PNPT1 Polynucleotide phosphorylase 1 in Oryctolagus cuniculus

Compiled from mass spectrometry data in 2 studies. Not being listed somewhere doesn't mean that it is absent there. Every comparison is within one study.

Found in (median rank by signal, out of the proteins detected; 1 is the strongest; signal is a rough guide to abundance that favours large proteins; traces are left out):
- heart left ventricle  no. 550 of 4300 (1 study)
- liver (Oryctolagus cuniculus with Rabbit haemorrhagic disease virus)  no. 690 of 1200 (1 study)
- liver  no. 690 of 1100 (1 study)